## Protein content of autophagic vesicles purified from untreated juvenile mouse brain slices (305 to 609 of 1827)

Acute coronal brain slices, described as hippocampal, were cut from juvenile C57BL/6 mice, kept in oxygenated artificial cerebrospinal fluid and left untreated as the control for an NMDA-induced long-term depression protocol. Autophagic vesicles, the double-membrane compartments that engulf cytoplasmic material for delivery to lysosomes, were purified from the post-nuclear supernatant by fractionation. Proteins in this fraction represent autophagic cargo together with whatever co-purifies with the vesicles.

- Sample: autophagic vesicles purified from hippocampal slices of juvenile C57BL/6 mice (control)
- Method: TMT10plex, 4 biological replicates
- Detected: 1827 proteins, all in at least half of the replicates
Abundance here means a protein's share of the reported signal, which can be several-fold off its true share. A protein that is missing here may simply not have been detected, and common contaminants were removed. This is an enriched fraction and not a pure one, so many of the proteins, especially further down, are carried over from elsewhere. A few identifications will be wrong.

| Gene | Protein | Abundance (ppm) | Seen in | Known location |
| --- | --- | --- | --- | --- |
| Adam22 | Disintegrin and metalloproteinase domain-containing protein 22 | 900 | 4/4 | cell membrane and cell projection |
| Gabbr2 | Gamma-aminobutyric acid type B receptor subunit 2 | 890 | 4/4 | cell membrane and postsynaptic cell membrane |
| Rps4x | Small ribosomal subunit protein eS4 | 890 | 4/4 | cytoplasm and nucleus |
| Abcd3 | ATP-binding cassette sub-family D member 3 | 890 | 4/4 | peroxisome |
| KIF2A | Kinesin-like protein | 890 | 4/4 |  |
| Atad1 | Outer mitochondrial transmembrane helix translocase | 880 | 4/4 | mitochondrion and peroxisome |
| Slc25a27 | Mitochondrial uncoupling protein 4 | 870 | 4/4 | mitochondrion and cell projection |
| Slc6a1 | Sodium- and chloride-dependent GABA transporter 1 | 870 | 4/4 | cell membrane and presynapse |
| Hist2h4 | Histone H4 | 870 | 4/4 |  |
| Ndufaf4 | NADH dehydrogenase [ubiquinone] 1 alpha subcomplex assembly factor 4 | 870 | 4/4 | mitochondrion and membrane |
| Slc27a4 | Long-chain fatty acid transport protein 4 | 870 | 4/4 | endoplasmic reticulum |
| Rpl7a | Large ribosomal subunit protein eL8 | 870 | 4/4 | cytoplasm |
| Ndufb11 | NADH dehydrogenase [ubiquinone] 1 beta subcomplex subunit 11, mitochondrial | 860 | 4/4 | mitochondrion |
| CLASP2 | CLIP-associating protein 2 | 860 | 4/4 |  |
| RHOA | Ras family member A | 860 | 4/4 |  |
| Rab18 | Ras-related protein Rab-18 | 860 | 4/4 | endoplasmic reticulum and Golgi |
| Hsp90ab1 | Heat shock protein HSP 90-beta | 860 | 4/4 | cytoplasm and melanosome |
| Tomm40 | Mitochondrial import receptor subunit TOM40 homolog | 860 | 4/4 | mitochondrion |
| Ociad1 | OCIA domain-containing protein 1 | 860 | 4/4 | endosome |
| ADD1 | Alpha-adducin | 850 | 4/4 |  |
| Myh9 | Myosin-9 | 850 | 4/4 | cytoplasm and cytoskeleton |
| Mpc1 | Mitochondrial pyruvate carrier 1 | 850 | 4/4 | mitochondrion |
| Akap5 | A-kinase anchor protein 5 | 850 | 4/4 | postsynaptic recycling endosome membrane and cell projection |
| Ap2a1 | AP-2 complex subunit alpha-1 | 840 | 4/4 | cell membrane and membrane |
| Rpl28 | Large ribosomal subunit protein eL28 | 840 | 4/4 | cytoplasm |
| Ndufb3 | NADH dehydrogenase [ubiquinone] 1 beta subcomplex subunit 3 | 830 | 4/4 | mitochondrion |
| Mrps5 | Small ribosomal subunit protein uS5m | 830 | 4/4 | mitochondrion |
| Pdhb | Pyruvate dehydrogenase E1 component subunit beta, mitochondrial | 820 | 4/4 | mitochondrion |
| Aldoa | Fructose-bisphosphate aldolase A | 820 | 4/4 | cytoplasm and myofibril |
| Plp1 | Myelin proteolipid protein | 820 | 4/4 | cell membrane and myelin membrane |
| IQSEC2 | ARF6 guanine nucleotide exchange factor IQArfGEF | 820 | 4/4 |  |
| Rims1 | Regulating synaptic membrane exocytosis protein 1 | 820 | 4/4 | cell membrane and synapse |
| Opcml | Opioid binding protein/cell adhesion molecule-like | 820 | 4/4 |  |
| Rab3c | Ras-related protein Rab-3C | 810 | 4/4 | cell membrane |
| Ywhaz | 14-3-3 protein zeta/delta | 810 | 4/4 | cytoplasm and melanosome |
| Slc32a1 | Vesicular inhibitory amino acid transporter | 810 | 4/4 | cytoplasmic vesicle membrane and presynapse |
| CADM3 | Cell adhesion molecule 3 | 800 | 4/4 |  |
| ARHGEF2 | Rho guanine nucleotide exchange factor 2 | 800 | 4/4 |  |
| VAPB | Vesicle-associated membrane protein, associated protein B and C | 790 | 4/4 |  |
| Gabra1 | Gamma-aminobutyric acid receptor subunit alpha-1 | 780 | 4/4 | postsynaptic cell membrane and cell membrane |
| AIFM1 | Apoptosis-inducing factor 1, mitochondrial | 780 | 4/4 |  |
| MADD | MAP kinase-activating death domain protein | 780 | 4/4 |  |
| Tubb5 | Tubulin beta-5 chain | 780 | 4/4 | cytoplasm and cytoskeleton |
| Idh3g | Isocitrate dehydrogenase [NAD] subunit gamma 1, mitochondrial | 780 | 4/4 | mitochondrion |
| SCAMP1 | Secretory carrier membrane protein 1 | 780 | 4/4 |  |
| Rpl13a | Large ribosomal subunit protein uL13 | 770 | 4/4 | cytoplasm |
| Ndufa3 | NADH dehydrogenase [ubiquinone] 1 alpha subcomplex subunit 3 | 770 | 4/4 | mitochondrion |
| Ociad2 | OCIA domain-containing protein 2 | 770 | 4/4 | endosome and mitochondrion |
| Tomm5 | Mitochondrial import receptor subunit TOM5 homolog | 760 | 4/4 | mitochondrion |
| RAB35 | RAB35, member RAS oncogene family | 760 | 4/4 |  |
| Fundc2 | FUN14 domain-containing protein 2 | 760 | 4/4 | mitochondrion and nucleus |
| Ndufa11 | NADH dehydrogenase [ubiquinone] 1 alpha subcomplex subunit 11 | 760 | 4/4 |  |
| Gabbr1 | Gamma-aminobutyric acid type B receptor subunit 1 | 760 | 4/4 | cell membrane and postsynaptic cell membrane |
| Slc25a46 | Mitochondrial outer membrane protein SLC25A46 | 760 | 4/4 | mitochondrion |
| CACNA2D2 | Voltage-dependent calcium channel subunit alpha-2/delta-2 | 760 | 4/4 |  |
| CCT3 | T-complex protein 1 subunit gamma | 750 | 4/4 |  |
| OMG | Oligodendrocyte myelin glycoprotein | 750 | 4/4 |  |
| Fkbp8 | Peptidyl-prolyl cis-trans isomerase FKBP8 | 750 | 4/4 | mitochondrion |
| Rdh14 | Retinol dehydrogenase 14 | 750 | 4/4 |  |
| Smpd3 | Sphingomyelin phosphodiesterase 3 | 750 | 4/4 | Golgi and cell membrane |
| Atp6v1e1 | V-type proton ATPase subunit E 1 | 740 | 4/4 | apical cell membrane and cytoplasmic vesicle |
| CADM2 | Cell adhesion molecule 2 | 740 | 4/4 |  |
| RAB1B | RAB1B, member RAS oncogene family, isoform CRA_c | 740 | 4/4 |  |
| Tuba1a | Tubulin alpha-1A chain | 740 | 4/4 | cytoplasm and cytoskeleton |
| Rpl13 | Large ribosomal subunit protein eL13 | 740 | 4/4 | cytoplasm |
| Plpp3 | Phospholipid phosphatase 3 | 740 | 4/4 | cell membrane and basolateral cell membrane |
| MFF | Mitochondrial fission factor | 740 | 4/4 |  |
| Ppia | Peptidyl-prolyl cis-trans isomerase A | 740 | 4/4 | cytoplasm and secreted |
| Ndufb6 | NADH dehydrogenase [ubiquinone] 1 beta subcomplex subunit 6 | 730 | 4/4 |  |
| ANK3 | Ankyrin 3, epithelial, isoform CRA_l | 730 | 4/4 |  |
| Cacna2d3 | Voltage-dependent calcium channel subunit alpha-2/delta-3 | 730 | 4/4 | membrane |
| Prkar2b | cAMP-dependent protein kinase type II-beta regulatory subunit | 730 | 4/4 | cytoplasm and cell membrane |
| SEPT8 | Septin-8 | 730 | 4/4 |  |
| Apoe | Apolipoprotein E | 720 | 4/4 | secreted and extracellular space |
| Emc1 | ER membrane protein complex subunit 1 | 720 | 4/4 | endoplasmic reticulum |
| TFRC | Transferrin receptor protein 1 | 720 | 4/4 |  |
| Faah | Fatty-acid amide hydrolase 1 | 720 | 4/4 | endoplasmic reticulum and Golgi |
| HMOX2 | Heme oxygenase 2 | 720 | 4/4 |  |
| PPFIA2 | Liprin-alpha 2 | 720 | 4/4 |  |
| Skt | Sickle tail protein | 720 | 4/4 | cytoplasm and cytoskeleton |
| NEGR1 | Neuronal growth regulator 1 | 720 | 4/4 |  |
| Synj2bp | Synaptojanin-2-binding protein | 710 | 4/4 | mitochondrion and cytoplasm |
| Rpl12 | Large ribosomal subunit protein uL11 | 710 | 4/4 | cytoplasm |
| ROCK2 | Rho-associated protein kinase | 710 | 4/4 |  |
| Vwa8 | von Willebrand factor A domain-containing protein 8 | 710 | 4/4 | mitochondrion |
| Tpi1 | Triosephosphate isomerase | 700 | 4/4 | cytoplasm |
| Gfap | Glial fibrillary acidic protein | 700 | 4/4 | cytoplasm |
| Cdh13 | Cadherin-13 | 700 | 4/4 | cell membrane and cytoplasm |
| Flot1 | Flotillin-1 | 690 | 4/4 | cell membrane and endosome |
| Tubb4a | Tubulin beta-4A chain | 690 | 4/4 | cytoplasm and cytoskeleton |
| UQCR10 | Cytochrome b-c1 complex subunit 9 | 690 | 4/4 |  |
| Slc17a7 | Vesicular glutamate transporter 1 | 690 | 4/4 | cytoplasmic vesicle and secretory vesicle |
| Gng3 | Guanine nucleotide-binding protein G(I)/G(S)/G(O) subunit gamma-3 | 690 | 4/4 | cell membrane |
| Rps9 | Small ribosomal subunit protein uS4 | 680 | 4/4 | cytoplasm and nucleus |
| CAMK2D | Calcium/calmodulin-dependent protein kinase type II subunit delta | 680 | 4/4 |  |
| Cfl1 | Cofilin-1 | 680 | 4/4 | nucleus and cytoplasm |
| Rhot2 | Mitochondrial Rho GTPase 2 | 670 | 4/4 | mitochondrion |
| PLCB1 | Phosphoinositide phospholipase C | 670 | 4/4 |  |
| Dhodh | Dihydroorotate dehydrogenase (quinone), mitochondrial | 670 | 4/4 | mitochondrion |
| Uqcrh | Cytochrome b-c1 complex subunit 6, mitochondrial | 660 | 4/4 | mitochondrion |
| Lrrc59 | Leucine-rich repeat-containing protein 59 | 660 | 4/4 | microsome membrane and endoplasmic reticulum |
| Micu1 | Calcium uptake protein 1, mitochondrial | 660 | 4/4 | mitochondrion |
| Rpl34 | Large ribosomal subunit protein eL34 | 650 | 4/4 | cytoplasm and cytosol |
| Slc25a10 | Mitochondrial dicarboxylate carrier | 650 | 4/4 | mitochondrion |
| Slc1a4 | Neutral amino acid transporter A | 650 | 4/4 | membrane and melanosome |
| Ctnna2 | Catenin alpha-2 | 640 | 4/4 | cell membrane and cytoplasm |
| NTM | Neurotrimin | 640 | 4/4 |  |
| Cd47 | Leukocyte surface antigen CD47 | 640 | 4/4 | cell membrane |
| Thy1 | Thy-1 membrane glycoprotein | 640 | 4/4 | cell membrane |
| Eno1 | Alpha-enolase | 640 | 4/4 | cytoplasm and cell membrane |
| Armc10 | Armadillo repeat-containing protein 10 | 640 | 4/4 | endoplasmic reticulum and mitochondrion |
| Cox7c | Cytochrome c oxidase subunit 7C, mitochondrial | 630 | 4/4 | mitochondrion |
| Rpl10a | Large ribosomal subunit protein uL1 | 630 | 4/4 | cytoplasm |
| Abhd12 | Lysophosphatidylserine lipase ABHD12 | 630 | 4/4 | endoplasmic reticulum and mitochondrion |
| Glul | Glutamine synthetase | 620 | 4/4 | cytoplasm and cytosol |
| ALDH3A2 | Fatty aldehyde dehydrogenase | 620 | 4/4 |  |
| Erlin2 | Erlin-2 | 610 | 4/4 | endoplasmic reticulum |
| Pgrmc1 | Membrane-associated progesterone receptor component 1 | 610 | 4/4 | microsome membrane and endoplasmic reticulum |
| LY6H | Lymphocyte antigen 6 complex, locus H, isoform CRA_a | 610 | 4/4 |  |
| Ppp3ca | Protein phosphatase 3 catalytic subunit alpha | 610 | 4/4 | cytoplasm and cell membrane |
| PRDX5 | Peroxiredoxin-5, mitochondrial | 610 | 4/4 |  |
| Atp6v1d | V-type proton ATPase subunit D | 610 | 4/4 | membrane and cytoplasmic vesicle |
| Sgip1 | SH3-containing GRB2-like protein 3-interacting protein 1 | 610 | 4/4 | membrane and clathrin-coated pit |
| Rpl5 | Large ribosomal subunit protein uL18 | 610 | 4/4 | cytoplasm and nucleus |
| SYNJ1 | Synaptojanin-1 | 600 | 4/4 |  |
| Acsl3 | Fatty acid CoA ligase Acsl3 | 600 | 4/4 | mitochondrion and peroxisome |
| Pde10a | cAMP and cAMP-inhibited cGMP 3',5'-cyclic phosphodiesterase 10A | 600 | 4/4 | cytoplasm and cytosol |
| Nipsnap2 | Protein NipSnap homolog 2 | 600 | 4/4 | mitochondrion and cytoplasm |
| DLGAP3 | Disks large-associated protein 3 | 590 | 4/4 |  |
| Mrps9 | Small ribosomal subunit protein uS9m | 590 | 4/4 | mitochondrion |
| Abhd16a | Phosphatidylserine lipase ABHD16A | 590 | 4/4 | membrane |
| Sec22b | Vesicle-trafficking protein SEC22b | 590 | 4/4 | endoplasmic reticulum and Golgi |
| Gpr158 | Metabotropic glycine receptor | 590 | 4/4 | cell membrane and postsynaptic cell membrane |
| Micu3 | Calcium uptake protein 3, mitochondrial | 590 | 4/4 | mitochondrion |
| DLG2 | Disks large homolog 2 | 590 | 4/4 |  |
| Hccs | Holocytochrome c-type synthase | 590 | 4/4 | mitochondrion and membrane |
| SPG7 | Paraplegin | 590 | 4/4 |  |
| Wdr37 | WD repeat-containing protein 37 | 580 | 4/4 | cytoplasm and nucleus |
| ANKS1B | Ankyrin repeat and sterile alpha motif domain-containing protein 1B | 580 | 4/4 |  |
| DLGAP1 | Disks large-associated protein 1 | 580 | 4/4 |  |
| SYNPO | Synaptopodin | 580 | 4/4 |  |
| Rpl8 | Large ribosomal subunit protein uL2 | 570 | 4/4 | cytoplasm |
| Rhob | Rho-related GTP-binding protein RhoB | 570 | 4/4 | late endosome membrane and cell membrane |
| Ndufa10 | NADH dehydrogenase [ubiquinone] 1 alpha subcomplex subunit 10, mitochondrial | 570 | 4/4 | mitochondrion |
| Rpl21 | Large ribosomal subunit protein eL21 | 570 | 4/4 | cytoplasm and cytosol |
| Hacd3 | Very-long-chain (3R)-3-hydroxyacyl-CoA dehydratase 3 | 570 | 4/4 | endoplasmic reticulum |
| Epha4 | Ephrin type-A receptor 4 | 570 | 4/4 | cell membrane and cell projection |
| DIRAS2 | GTP-binding protein Di-Ras2 | 570 | 4/4 |  |
| Gdpd1 | Lysophospholipase D GDPD1 | 570 | 4/4 | cytoplasm and membrane |
| Rab6b | Ras-related protein Rab-6B | 570 | 4/4 | Golgi and endoplasmic reticulum |
| Mrps26 | Small ribosomal subunit protein mS26 | 570 | 4/4 | mitochondrion |
| Scn2a | Sodium channel protein type 2 subunit alpha | 560 | 4/4 | cell membrane |
| Rps27a | Ubiquitin-ribosomal protein eS31 fusion protein | 560 | 2/4 | cytoplasm and nucleus |
| PCDH1 | Protein Pcdh1 | 560 | 4/4 |  |
| Hsdl1 | Inactive hydroxysteroid dehydrogenase-like protein 1 | 560 | 4/4 | mitochondrion |
| Cdc42 | Cell division control protein 42 homolog | 560 | 4/4 | cell membrane and midbody |
| Dgkb | Diacylglycerol kinase beta | 550 | 4/4 | postsynaptic cell membrane and cell membrane |
| Ckb | Creatine kinase B-type | 550 | 4/4 | cytoplasm and cytosol |
| Tmem30a | Cell cycle control protein 50A | 550 | 4/4 | membrane and cell membrane |
| Rps6 | Small ribosomal subunit protein eS6 | 550 | 4/4 | cytoplasm and nucleus |
| Ptprs | Receptor-type tyrosine-protein phosphatase S | 550 | 4/4 | cell membrane and cell projection |
| Cyb5b | Cytochrome b5 type B | 550 | 4/4 | mitochondrion |
| TUBA4A | Tubulin alpha-4A chain | 550 | 4/4 |  |
| KCNJ10 | ATP-sensitive inward rectifier potassium channel 10 | 550 | 4/4 |  |
| SLC6A17 | Transporter | 550 | 4/4 |  |
| Bcas1 | Breast carcinoma-amplified sequence 1 homolog | 540 | 4/4 | cytoplasm |
| Slc2a3 | Solute carrier family 2, facilitated glucose transporter member 3 | 540 | 4/4 | cell membrane and perikaryon |
| CACNG8 | Voltage-dependent calcium channel gamma subunit | 540 | 4/4 |  |
| Prrt2 | Proline-rich transmembrane protein 2 | 540 | 4/4 | cell membrane and presynaptic cell membrane |
| Alg2 | Alpha-1,3/1,6-mannosyltransferase ALG2 | 540 | 4/4 | endoplasmic reticulum |
| RPS16 | 40S ribosomal protein S16 | 540 | 4/4 |  |
| CYB5A | Cytochrome b-5, isoform CRA_a | 540 | 4/4 |  |
| Dcakd | Dephospho-CoA kinase domain-containing protein | 540 | 4/4 |  |
| RPL10 | 60S ribosomal protein L10 | 540 | 4/4 |  |
| Sdha | Succinate dehydrogenase [ubiquinone] flavoprotein subunit, mitochondrial | 540 | 4/4 | mitochondrion |
| Fam162a | Protein FAM162A | 530 | 4/4 | mitochondrion |
| Atp5mk | ATP synthase F(0) complex subunit k, mitochondrial | 530 | 4/4 | mitochondrion |
| Gnaq | Guanine nucleotide-binding protein G(q) subunit alpha | 530 | 4/4 | cell membrane and Golgi |
| Timm50 | Mitochondrial import inner membrane translocase subunit TIM50 | 530 | 4/4 | mitochondrion |
| ATP9A | Phospholipid-transporting ATPase | 530 | 4/4 |  |
| Pgk1 | Phosphoglycerate kinase 1 | 530 | 4/4 | cytoplasm and cytosol |
| Wfs1 | Wolframin | 530 | 4/4 | endoplasmic reticulum and cytoplasmic vesicle |
| Lamp1 | Lysosome-associated membrane glycoprotein 1 | 530 | 4/4 | lysosome and endosome membrane |
| Rpl26 | Large ribosomal subunit protein uL24 | 530 | 4/4 | cytoplasm |
| Rpl24 | Large ribosomal subunit protein eL24 | 530 | 4/4 | cytoplasm |
| Micos13 | MICOS complex subunit MIC13 | 530 | 4/4 | mitochondrion |
| GAPDH | Glyceraldehyde-3-phosphate dehydrogenase | 530 | 2/4 |  |
| Abcb8 | Mitochondrial potassium channel ATP-binding subunit | 520 | 4/4 | mitochondrion |
| Cds2 | Phosphatidate cytidylyltransferase 2 | 520 | 4/4 | endoplasmic reticulum |
| Nrcam | Neuronal cell adhesion molecule | 520 | 4/4 | cell membrane and cell projection |
| Mrps31 | Small ribosomal subunit protein mS31 | 520 | 4/4 | mitochondrion |
| Sbf1 | Myotubularin-related protein 5 | 520 | 4/4 | cytoplasm and perinuclear region |
| TMX2 | Thioredoxin-related transmembrane protein 2 | 520 | 4/4 |  |
| Agpat3 | 1-acyl-sn-glycerol-3-phosphate acyltransferase gamma | 520 | 4/4 | endoplasmic reticulum and nucleus |
| Hsd17b12 | Very-long-chain 3-oxoacyl-CoA reductase | 520 | 4/4 | endoplasmic reticulum |
| KIF21A | Kinesin-like protein KIF21A | 520 | 4/4 |  |
| Plxna1 | Plexin-A1 | 520 | 4/4 | cell membrane |
| DNAJC5 | DnaJ (Hsp40) homolog, subfamily C, member 5, isoform CRA_b | 520 | 4/4 |  |
| Bcs1l | Mitochondrial chaperone BCS1 | 520 | 4/4 | mitochondrion |
| Fh | Fumarate hydratase, mitochondrial | 520 | 4/4 | mitochondrion and cytoplasm |
| Slc25a51 | Mitochondrial nicotinamide adenine dinucleotide transporter SLC25A51 | 510 | 4/4 | mitochondrion |
| DMXL2 | DmX-like protein 2 | 510 | 4/4 |  |
| Rpl17 | Large ribosomal subunit protein uL22 | 510 | 4/4 | cytoplasm |
| ADAM23 | Disintegrin and metalloproteinase domain-containing protein 23 | 510 | 4/4 |  |
| CNTNAP2 | Contactin-associated protein-like 2 | 510 | 4/4 |  |
| Adcy5 | Adenylate cyclase type 5 | 510 | 4/4 | cell membrane and cell projection |
| CACNA1E | Voltage-dependent R-type calcium channel subunit alpha-1E | 500 | 4/4 |  |
| Pitrm1 | Presequence protease, mitochondrial | 500 | 4/4 | mitochondrion |
| SLMAP | Sarcolemmal membrane-associated protein | 500 | 4/4 |  |
| Clip2 | CAP-Gly domain-containing linker protein 2 | 500 | 4/4 | cytoplasm and cytoskeleton |
| HNRNPK | Heterogeneous nuclear ribonucleoprotein K | 500 | 4/4 |  |
| Pacs1 | Phosphofurin acidic cluster sorting protein 1 | 500 | 4/4 | Golgi |
| Gabrg2 | Gamma-aminobutyric acid receptor subunit gamma-2 | 490 | 4/4 | postsynaptic cell membrane and cell membrane |
| MAPRE2 | Microtubule-associated protein RP/EB family member 2 | 490 | 4/4 |  |
| Ckap4 | Cytoskeleton-associated protein 4 | 490 | 4/4 | endoplasmic reticulum and cell membrane |
| Prdx2 | Peroxiredoxin-2 | 490 | 4/4 | cytoplasm |
| Sdr39u1 | Epimerase family protein SDR39U1 | 490 | 4/4 |  |
| Rala | Ras-related protein Ral-A | 490 | 4/4 | cell membrane and cleavage furrow |
| Tecr | Very-long-chain enoyl-CoA reductase | 490 | 4/4 | endoplasmic reticulum |
| Cpt1a | Carnitine O-palmitoyltransferase 1, liver isoform | 490 | 4/4 | mitochondrion |
| Mrps22 | Small ribosomal subunit protein mS22 | 490 | 4/4 | mitochondrion |
| Psmc1 | 26S proteasome regulatory subunit 4 | 490 | 4/4 | cytoplasm and nucleus |
| Tomm22 | Mitochondrial import receptor subunit TOM22 homolog | 480 | 4/4 | mitochondrion |
| Ttyh1 | Protein tweety homolog 1 | 480 | 4/4 | cell membrane |
| Hsp90aa1 | Heat shock protein HSP 90-alpha | 480 | 4/4 | nucleus and cytoplasm |
| Rpl18 | Large ribosomal subunit protein eL18 | 480 | 4/4 | cytoplasm and cytosol |
| STX7 | Syntaxin 7 | 480 | 4/4 |  |
| Hsd17b11 | Estradiol 17-beta-dehydrogenase 11 | 480 | 4/4 | endoplasmic reticulum and lipid droplet |
| Yme1l1 | ATP-dependent zinc metalloprotease YME1L1 | 480 | 4/4 | mitochondrion |
| Chmp4b | Charged multivesicular body protein 4b | 480 | 4/4 | cytoplasm and cytosol |
| NGEF | Ephexin-1 | 480 | 4/4 |  |
| RAB3B | Ras-related protein Rab-3B | 480 | 4/4 |  |
| Ndufs7 | NADH dehydrogenase [ubiquinone] iron-sulfur protein 7, mitochondrial | 470 | 4/4 | mitochondrion |
| Snap47 | Synaptosomal-associated protein 47 | 470 | 4/4 | endomembrane system and cytoplasm |
| Rpl14 | Large ribosomal subunit protein eL14 | 470 | 4/4 | cytoplasm |
| PYCR2 | Pyrroline-5-carboxylate reductase | 470 | 4/4 |  |
| Dhrs1 | Dehydrogenase/reductase SDR family member 1 | 470 | 4/4 | endoplasmic reticulum |
| Pgam1 | Phosphoglycerate mutase | 470 | 4/4 |  |
| Ywhae | 14-3-3 protein epsilon | 470 | 4/4 | nucleus and cytoplasm |
| PIP5K1C | Phosphatidylinositol 4-phosphate 5-kinase type-1 gamma | 470 | 4/4 |  |
| SYNCRIP | Heterogeneous nuclear ribonucleoprotein Q | 470 | 4/4 |  |
| Pam16 | Mitochondrial import inner membrane translocase subunit TIM16 | 460 | 4/4 | mitochondrion |
| M6pr | Cation-dependent mannose-6-phosphate receptor | 460 | 4/4 | lysosome |
| Gadd45gip1 | Large ribosomal subunit protein mL64 | 460 | 4/4 | mitochondrion and nucleus |
| Sorcs2 | VPS10 domain-containing receptor SorCS2 | 460 | 4/4 | cell membrane and cell projection |
| Dpysl4 | Dihydropyrimidinase-related protein 4 | 460 | 4/4 | cytoplasm |
| Ddost | Dolichyl-diphosphooligosaccharide--protein glycosyltransferase 48 kDa subunit | 460 | 4/4 | endoplasmic reticulum |
| Phf24 | PHD finger protein 24 | 460 | 4/4 |  |
| Mccc1 | Methylcrotonoyl-CoA carboxylase subunit alpha, mitochondrial | 460 | 4/4 | mitochondrion |
| ITGAV | Integrin alpha-V | 460 | 4/4 |  |
| RPL23A | Protein Rpl23a-ps3 | 460 | 4/4 |  |
| Gja1 | Gap junction alpha-1 protein | 460 | 4/4 | cell membrane and cell junction |
| Marcksl1 | MARCKS-related protein | 460 | 4/4 | cytoplasm and cytoskeleton |
| Syngr1 | Synaptogyrin-1 | 460 | 4/4 | cytoplasmic vesicle and secretory vesicle |
| Gnas | Guanine nucleotide-binding protein G(s) subunit alpha isoforms short | 450 | 4/4 | cell membrane |
| Rab5c | Ras-related protein Rab-5C | 450 | 4/4 | cell membrane and early endosome membrane |
| Atp5pf | ATP synthase peripheral stalk subunit F6, mitochondrial | 450 | 4/4 | mitochondrion |
| Tubb3 | Tubulin beta-3 chain | 450 | 4/4 | cytoplasm and cytoskeleton |
| Mrpl41 | Large ribosomal subunit protein mL41 | 450 | 4/4 | mitochondrion |
| Bin1 | Myc box-dependent-interacting protein 1 | 450 | 4/4 | nucleus and cytoplasm |
| Nefl | Neurofilament light polypeptide | 450 | 4/4 | cell projection and axon |
| Mgst3 | Glutathione S-transferase 3, mitochondrial | 450 | 4/4 | mitochondrion |
| Plxna4 | Plexin-A4 | 440 | 4/4 | cell membrane |
| Phactr1 | Phosphatase and actin regulator 1 | 440 | 4/4 | cytoplasm and synapse |
| MLEC | Malectin | 440 | 4/4 |  |
| TPPP | RIKEN cDNA 2900041A09, isoform CRA_a | 440 | 4/4 |  |
| CDH2 | Cadherin-2 | 440 | 4/4 |  |
| Slc25a13 | Electrogenic aspartate/glutamate antiporter SLC25A13, mitochondrial | 440 | 4/4 | mitochondrion |
| NDUFS8 | NADH dehydrogenase (Ubiquinone) Fe-S protein 8 | 440 | 4/4 |  |
| MRPL2 | 39S ribosomal protein L2, mitochondrial | 440 | 4/4 |  |
| RPL31 | 60S ribosomal protein L31 | 440 | 4/4 |  |
| Rps18-ps6 | Protein Gm10260 | 440 | 4/4 |  |
| SLC35A4 | Probable UDP-sugar transporter protein SLC35A4 | 430 | 4/4 |  |
| CNKSR2 | Connector enhancer of kinase suppressor of ras 2 | 430 | 4/4 |  |
| Atp5mj | ATP synthase F(0) complex subunit j, mitochondrial | 430 | 4/4 | mitochondrion |
| Stx12 | Syntaxin-12 | 430 | 4/4 | endosome membrane and Golgi |
| Itpka | Inositol-trisphosphate 3-kinase A | 420 | 4/4 | cytoplasm and cytoskeleton |
| Ndufb1 | NADH dehydrogenase [ubiquinone] 1 beta subcomplex subunit 1 | 420 | 4/4 | mitochondrion |
| Ccdc127 | Coiled-coil domain-containing protein 127 | 420 | 4/4 |  |
| Psmc5 | 26S proteasome regulatory subunit 8 | 420 | 4/4 | cytoplasm and nucleus |
| Gabrb2 | Gamma-aminobutyric acid receptor subunit beta-2 | 420 | 4/4 | postsynaptic cell membrane and cell membrane |
| Farp1 | FERM, ARHGEF and pleckstrin domain-containing protein 1 | 420 | 4/4 | cell membrane and synapse |
| AQP4 | Aquaporin 4, isoform CRA_a | 420 | 4/4 |  |
| PPP1R9A | Protein Ppp1r9a | 420 | 4/4 |  |
| Mrpl47 | Large ribosomal subunit protein uL29m | 420 | 4/4 | mitochondrion |
| Adck1 | AarF domain-containing protein kinase 1 | 420 | 4/4 | mitochondrion |
| DCLK2 | Serine/threonine-protein kinase DCLK2 | 420 | 4/4 |  |
| REEP5 | Receptor expression-enhancing protein | 420 | 4/4 |  |
| Timm29 | Mitochondrial import inner membrane translocase subunit Tim29 | 420 | 4/4 | mitochondrion |
| Cyb5r1 | NADH-cytochrome b5 reductase 1 | 420 | 4/4 | membrane |
| Arl6ip5 | PRA1 family protein 3 | 420 | 4/4 | endoplasmic reticulum and cell membrane |
| Rps11 | Small ribosomal subunit protein uS17 | 420 | 4/4 | cytoplasm and nucleus |
| RAB12 | Ras-related protein Rab-12 | 420 | 4/4 |  |
| Sdhb | Succinate dehydrogenase [ubiquinone] iron-sulfur subunit, mitochondrial | 410 | 4/4 | mitochondrion |
| RPL19 | Ribosomal protein L19 | 410 | 4/4 |  |
| Nipsnap1 | Protein NipSnap homolog 1 | 410 | 4/4 | mitochondrion |
| Hist2h3b | Histone H3 | 410 | 4/4 |  |
| Gad2 | Glutamate decarboxylase 2 | 410 | 4/4 | cytoplasm and cytosol |
| Gng2 | Guanine nucleotide-binding protein G(I)/G(S)/G(O) subunit gamma-2 | 410 | 4/4 | cell membrane |
| Mrpl24 | Large ribosomal subunit protein uL24m | 410 | 4/4 | mitochondrion |
| Tmx3 | Protein disulfide-isomerase TMX3 | 410 | 4/4 | endoplasmic reticulum |
| MRPL43 | 39S ribosomal protein L43, mitochondrial | 410 | 4/4 |  |
| STT3B | Dolichyl-diphosphooligosaccharide--protein glycosyltransferase subunit STT3B | 410 | 4/4 |  |
| Mrps7 | Small ribosomal subunit protein uS7m | 400 | 4/4 | mitochondrion |
| RPN2 | Dolichyl-diphosphooligosaccharide--protein glycosyltransferase subunit 2 | 400 | 4/4 |  |